Title: ZMO0068 (Sel1 domain protein repeat-containing protein), Zymomonas mobilis

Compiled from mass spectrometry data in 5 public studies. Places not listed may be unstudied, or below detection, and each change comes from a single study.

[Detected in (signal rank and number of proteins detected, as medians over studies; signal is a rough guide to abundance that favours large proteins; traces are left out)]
  cultured cells	#880 of 1600 (5 studies, 800 to 1100)

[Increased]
  Zymomonas mobilis ZM4 cultures in minimal glucose medium; oxygen exposure for 120 min vs anaerobic time zero: 1.6× (n=3)
  cell pellets of Zymomonas mobilis ZM4 expressing Caulobacter crescentus glycosyl hydrolase GH3; cellobiose-adapted growth vs glucose growth: 2.7× (n=3)
  cell pellets of Zymomonas mobilis ZM4 expressing Caulobacter crescentus glycosyl hydrolase GH3; sucrose-adapted growth vs glucose growth: 1.9× (n=3)
  anaerobic minimal-medium cultures of Zymomonas mobilis ZM4 grown on glucose; 6 h vs first sample during ammonium-limited shift to N2 fixation: 1.5× (n=3)
  Zymomonas mobilis ZM4 cultures grown anaerobically; 25% hydrolysate vs minimal medium: 1.5× (n=3)